PTN – Pleiotrophin in Homo sapiens

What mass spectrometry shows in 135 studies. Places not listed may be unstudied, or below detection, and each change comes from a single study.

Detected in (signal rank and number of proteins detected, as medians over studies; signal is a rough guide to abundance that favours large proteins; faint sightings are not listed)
- midbrain organoids; #200 of 6300 (1 study)
- NP/inner annulus fibrosus; #180 of 990 (1 study)
- nucleus pulposus; #170 of 830 (1 study)
- dental pulp; #180 of 870 (1 study)
- outer annulus fibrosus; #270 of 1500 (1 study)
- inner annulus fibrosus; #220 of 970 (1 study)
- frontal lobe; #420 of 3000 (1 study)
- saliva (microbial community with Homo sapiens); #280 of 1400 (1 study)
- iPSC-derived astrocytes (Homo sapiens with JC polyomavirus); #870 of 7600 (1 study)
- intervertebral disc; #390 of 1400 (1 study)
- aqueous humor; #290 of 740 (6 studies, 140 to 390)
- retinal pigment epithelium; #970 of 7100 (1 study)
- vitreous humor; #280 of 540 (1 study)
- cerebrospinal fluid; #390 of 910 (16 studies, middle half 280 to 480)
- hippocampal graft (Homo sapiens with Mus musculus); #1300 of 7600 (1 study)
- DAOY cells; #1200 of 7000 (1 study)
- patient-derived glioblastoma cells; #1000 of 4100 (1 study)
- telencephalic organoids; #1300 of 5900 (1 study)
- mitral valve; #490 of 780 (1 study)
- diffuse intrinsic pontine glioma cells; #680 of 1200 (1 study)
- meninges; #950 of 2400 (1 study)
- LGG275 astrocytoma cells; #1400 of 5300 (1 study)
- cerebral organoids; #1600 of 5400 (7 studies, 720 to 3300)
- breast; #1700 of 5900 (3 studies, 480 to 4700)
- aortic valve; #1400 of 3800 (1 study)
- seminal vesicle; #980 of 1800 (1 study)
- intervertebral disc (Homo sapiens with Mycobacterium tuberculosis); #910 of 1400 (1 study)
- tear fluid; #1400 of 3000 (3 studies, 720 to 2100)
- cartilage chondrocytes; #1500 of 3100 (1 study)
- prostate; #1100 of 1600 (2 studies, 340 to 1800)
- cardiac organoids; #1700 of 3900 (1 study)
- skin; #1700 of 3600 (2 studies, 960 to 2400)
- esophagus; #2200 of 6000 (1 study)
- 3D bone model; #1700 of 3300 (1 study)
- thoracic aorta; #2400 of 6800 (1 study)
- MRC-5 cells; #2300 of 5900 (1 study)
- craniopharyngioma; #2200 of 5300 (1 study)
- kidney organoids; #1800 of 3400 (1 study)
- cortical organoids; #2400 of 5500 (2 studies, 1400 to 3300)
- glioblastoma primary cells; #1800 of 3200 (1 study)
- high-grade glioma; #2200 of 4600 (1 study)
- cerebral cortex; #2600 of 6200 (2 studies, 2000 to 3200)
- MRC-5 cells (Homo sapiens with Simian adenovirus Y25 with Severe acute respiratory syndrome coronavirus 2); #2600 of 5900 (1 study)
- U251 cells; #2800 of 6600 (2 studies, 2600 to 2900)
- HFFF2 cells; #2800 of 6700 (1 study)
- pluripotent stem cell-derived neurons; #2300 of 4100 (1 study)
- Huh7 cells (Homo sapiens with Severe acute respiratory syndrome coronavirus 2); #2300 of 4200 (1 study)
- embryoid bodies; #3100 of 7200 (1 study)
- brainstem organoids; #2100 of 3000 (1 study)
- HFFF-TERT fibroblasts; #3200 of 6900 (2 studies)
- prefrontal cortex; #3600 of 8500 (1 study)
- brain; #2500 of 3800 (1 study)
- premotor cortex; #2500 of 3700 (1 study)
- stem cell-derived cardiomyocyte aggregates; #2600 of 4000 (1 study)
- GSC456 glioblastoma stem cells; #3500 of 7000 (1 study)
- neural progenitor cells; #3500 of 6700 (2 studies, 3300 to 3600)
- iPSC-derived astrocytes; #3100 of 5200 (1 study)
- HFFF-TERT fibroblasts (Homo sapiens with human cytomegalovirus); #3300 of 5800 (1 study)
- hippocampus; #2800 of 4100 (2 studies)
- entorhinal cortex; #3100 of 4800 (1 study)
- right atrium; #3200 of 5200 (1 study)
- HFFF-TERT fibroblasts (Homo sapiens with Vaccinia virus); #3800 of 6900 (2 studies, 3700 to 3800)
- white matter; #3800 of 6900 (1 study)
- sperm; #3300 of 5000 (3 studies, 800 to 5300)
- foreskin fibroblasts; #4000 of 7200 (1 study)
- tumor; #3800 of 6200 (1 study)
- left atrium; #3600 of 5300 (1 study)
- medulloblastoma; #4200 of 7200 (1 study)
- fibroblasts (Homo sapiens with Murine respirovirus); #4300 of 7300 (1 study)
- iPSC-derived retinal pigment epithelium; #4400 of 7600 (1 study)
- fibroblasts; #4500 of 7300 (1 study)
- induced pluripotent stem cells; #5300 of 9600 (2 studies, 5000 to 5600)
- induced neurons; #5100 of 8700 (2 studies, 4600 to 5500)
- mesenchymal stem cells; #4600 of 6800 (1 study)
- embryonic stem cells; #5400 of 9000 (1 study)
- HFFF-TERT fibroblasts (Homo sapiens with Human betaherpesvirus 5); #5000 of 7800 (1 study)
- synovial membrane; #4800 of 7000 (1 study)
- iPSC-derived neural cells; #5300 of 8300 (1 study)
- SH-SY5Y cells; #5100 of 7500 (1 study)

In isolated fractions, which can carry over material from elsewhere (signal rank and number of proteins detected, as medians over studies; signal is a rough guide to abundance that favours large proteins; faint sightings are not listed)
- cerebral organoids, extracellular vesicles; #3 of 1300 (1 study)
- iPSC-derived astrocytes, extracellular vesicles; #43 of 3600 (1 study)
- iPSC-derived astrocytes, extracellular vesicles (Homo sapiens with JC polyomavirus); #150 of 3600 (1 study)
- cerebrospinal fluid, extracellular vesicles; #94 of 1300 (1 study)
- iPSC-derived astrocytes, culture medium; #290 of 3100 (1 study)
- frontal cortex, sarkosyl-insoluble fraction; #240 of 2100 (1 study)
- hTERT-RPE1 cells, culture medium; #150 of 540 (1 study)
- skin, amyloid fibril extract; #420 of 1900 (1 study)
- dental pulp stem cells, culture medium; #540 of 2300 (1 study)
- HFFF-TERT fibroblasts, cell surface; #490 of 1900 (2 studies, 360 to 620)
- cerebral cortex, microvessels; #1200 of 6100 (1 study)
- cancer-associated fibroblasts, culture medium; #1000 of 4100 (1 study)

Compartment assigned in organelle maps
- cytosol (UniProt gives secreted); iNeurons

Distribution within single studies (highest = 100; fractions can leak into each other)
- BT-549 cells 100, HCC1187 cells 92, HCC1569 cells 24, HCC70 cells 15, down to HCC1954 cells 9
- embryoid bodies 100, foreskin fibroblasts 79, induced pluripotent stem cells 31
- embryoid bodies 100, embryonic stem cells 20, foreskin fibroblasts 15
- cancer-associated fibroblasts culture medium 100, colorectal cancer cell lines culture medium 14, lung cancer cell lines culture medium 13, pancreatic cancer cell lines culture medium 11

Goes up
- 6 Gy irradiation (48 h) vs untreated, in PBRM1 knockout cells — human 1BR3-hTERT immortalized fibroblasts — 2.2× (n=2)
- term vs second trimester gestation — extracellular vesicles isolated from human amniotic fluid — 7.1× (n=6)
- Alzheimer's disease vs age-matched controls — angular gyrus of human brain, sarkosyl-insoluble fraction — 3.1× (n=44)
- day 70 vs day 0 of differentiation — human cerebral organoids derived from stem cells — 2× (n=4)
- day 120 vs day 0 of differentiation — human cerebral organoids derived from stem cells — 2.6× (n=4)
- neurons vs neural progenitor cells — cortical neurons differentiated from human induced pluripotent stem cells vs neural progenitor cells differentiated from human induced pluripotent stem cells — quantified only in Neurons (n=6)
- cortical organoids (IDMA medium) vs undifferentiated iPSCs — 10-week cortical organoids differentiated from human induced pluripotent stem cells vs human induced pluripotent stem cells (UCLiOO017-A-1 line) — quantified only in IDMA organoid (n=3)
- embryoid bodies vs iPSCs — embryoid bodies differentiated from human hi12 iPSCs vs human hi12 induced pluripotent stem cells — 3.2× (n=3)
- embryoid body differentiation vs undifferentiated stem cells — embryoid bodies differentiated from human HS980 embryonic stem cells vs human HS980 embryonic stem cells — 5× (n=3)
- Sendai virus (6 h) vs uninfected — human fibroblast cells — 1.3× (n=2)
- Sendai virus (8 h) vs uninfected — human fibroblast cells — 1.4× (n=2)
- Alzheimer's disease (Braak 4-6) vs non-demented controls (Braak 0-3) — frontal cortex tissue homogenates from human donors — 2× (n=30)
- YRDC knockdown vs control knockdown, both in high threonine medium — human GSC456 glioblastoma stem cells — 4.3× (n=4)
- differentiation time point 10 vs time point 1 — human iPSC-derived NGN2-induced glutamatergic neurons — 5.3× (n=2)
- day 7 of neuronal induction vs undifferentiated iPSCs — human iPSC-derived cells carrying doxycycline-inducible NGN2, cultured feeder-free — 1.9× (n=3)
- day 14 of neuronal induction vs undifferentiated iPSCs — human iPSC-derived cells carrying doxycycline-inducible NGN2, cultured feeder-free — 8.2× (n=3)
- day 60 vs day 5 of maturation, cTnC D65A mutant — human iPSC-derived cardiomyocytes — quantified only in D65A day 60 flat (n=3)
- day 17 of differentiation vs day 0 — human induced pluripotent stem cells differentiated into keratinocytes in culture — 4.3× (n=5)
- day 14 of neuronal differentiation vs undifferentiated iPSCs — human KOLF2.1J iPSCs differentiated into neurons in culture — 3.1× (n=5)
- day 21 of neuronal differentiation vs undifferentiated iPSCs — human KOLF2.1J iPSCs differentiated into neurons in culture — 6× (n=5)
- day 28 of neuronal differentiation vs undifferentiated iPSCs — human KOLF2.1J iPSCs differentiated into neurons in culture — 7.5× (n=5)
- squamous cell carcinoma vs adenocarcinoma — early-stage non-small cell lung cancer tumours — 1.7× (n=32)
- fragile X syndrome vs control — neurons differentiated from human pluripotent stem cells — 2× (n=4)
- day 8 vs day 0 of neuronal induction, 2D culture — human ReNcell neural stem cells differentiated into neurons — 2.3× (n=2)
- day 18 vs day 0 of neuronal induction, 2D culture — human ReNcell neural stem cells differentiated into neurons — 1.8× (n=2)
- differentiated vs undifferentiated, wild type — human SH-SY5Y neuroblastoma cells — quantified only in Diff WT (n=3)
- day 60 vs day 40 — intact dorsal forebrain-enriched telencephalic organoids grown from human H9 embryonic stem cells — 1.9× (n=3)

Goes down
- triple-negative breast tumor vs matched adjacent non-tumor tissue — surgically resected breast tissue from patients with triple-negative breast cancer — 3.1× (n=9)
- schizophrenia patient-derived vs healthy control-derived — cerebral organoids (35-40 days in vitro) differentiated from human induced pluripotent stem cells — 1.6× (n=8)
- 1% blood spike-in vs no blood — cerebrospinal fluid from human donors — 7× (n=4)
- vaccinia virus 8 h vs 18 h mock — human HFFF-TERT fibroblasts — 1.5× (n=3)
- vaccinia virus infection (18 h) vs mock — human HFFF-TERT fibroblasts, cell-surface glycoprotein enrichment — 2× (n=2)
- MVA infection (4 h) vs mock-infected — human HFFF-TERT telomerase-immortalised foreskin fibroblasts — 1.6× (n=2)
- MVA infection (8 h) vs mock-infected — human HFFF-TERT telomerase-immortalised foreskin fibroblasts — 2× (n=2)
- MVA infection (12 h) vs mock-infected — human HFFF-TERT telomerase-immortalised foreskin fibroblasts — 2.5× (n=2)
- MVA infection (18 h) vs mock-infected — human HFFF-TERT telomerase-immortalised foreskin fibroblasts — 2.4× (n=2)
- MVA infection with cytosine arabinoside (18 h) vs mock-infected — human HFFF-TERT telomerase-immortalised foreskin fibroblasts — 2× (n=2)
- CD44 siRNA knockdown vs control — human Hs578T breast cancer cells — 1.4× (n=3)
- passage 0 vs day 17 of differentiation — human induced pluripotent stem cells differentiated into keratinocytes in culture — 3.2× (n=5)
- hypoxia (1% O2, 48 h) vs normoxia at day 20 — iPSC-derived kidney organoids at day 20 of differentiation — 1.8× (n=4)
- palbociclib (7 days) vs DMSO — serum-free culture medium of human MDA-MB-231 breast cancer cells — 2.1× (n=3)
- day 3 vs day 0 of neuronal induction, 3D culture — human ReNcell neural stem cells differentiated into neurons — 1.4× (n=2)
- day 8 vs day 0 of neuronal induction, 3D culture — human ReNcell neural stem cells differentiated into neurons — 1.5× (n=2)
- day 18 vs day 0 of neuronal induction, 3D culture — human ReNcell neural stem cells differentiated into neurons — 1.8× (n=2)
- 12 h after enzymatic dissociation vs undissociated monolayer — human induced pluripotent stem cell-derived retinal pigment epithelium monolayers — 3.4× (n=3)
- 48 h after enzymatic dissociation vs undissociated monolayer — human induced pluripotent stem cell-derived retinal pigment epithelium monolayers — 2.9× (n=3)
- 7 days after wounding vs 1 day after wounding — full-thickness skin biopsies from leg wounds of healthy older adults — 2.2× (n=14)
- MPP8 knockout vs non-targeting control — human SK-N-BE2 neuroblastoma cells expressing Cas9 — 2.1× (n=3)
- temozolomide for 3 days vs untreated — human U251 glioblastoma cells under continuous temozolomide treatment — 2× (n=5)
- temozolomide for 6 days vs untreated — human U251 glioblastoma cells under continuous temozolomide treatment — 8.2× (n=5)
- temozolomide for 10 days vs untreated — human U251 glioblastoma cells under continuous temozolomide treatment — 2.6× (n=5)
- temozolomide for 13 days vs untreated — human U251 glioblastoma cells under continuous temozolomide treatment — 1.9× (n=5)
- temozolomide for 21 days vs untreated — human U251 glioblastoma cells under continuous temozolomide treatment — 1.5× (n=5)
- aging vs control — human WI-38 fibroblast cells — 2.6×

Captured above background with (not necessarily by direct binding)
- nanoparticle set A enrichment vs no nanoparticles — human cerebrospinal fluid peptides in the flow-through of mixed-mode anion exchange glycopeptide enrichment — 10× (n=2)

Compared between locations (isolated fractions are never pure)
- CAF secretome vs colorectal cancer cell secretome — Homo sapiens culture medium — 6× higher (n=9)
- extracellular vesicles vs input CSF — Homo sapiens cerebrospinal fluid — 77× higher (n=2, technical repeats)
- CD44-negative GLAST-negative oligodendrocyte-like cells vs CD44-positive GLAST-positive astrocyte-like cells — sorted cells of the IDH1-mutant astrocytoma-derived line LGG275 after growth factor withdrawal — 4.3× lower (n=3)
- hSYN1::dTomato+ neurons vs SOX2::EGFP+ progenitors at day 60 — Homo sapiens — 1.9× lower (n=3)
- hSYN1::dTomato+ neurons vs SOX2::EGFP+ progenitors at day 90 — Homo sapiens — 2.2× lower (n=3)
- subacromial bursa vs supraspinatus tendon — Homo sapiens — 3.2× lower (n=7)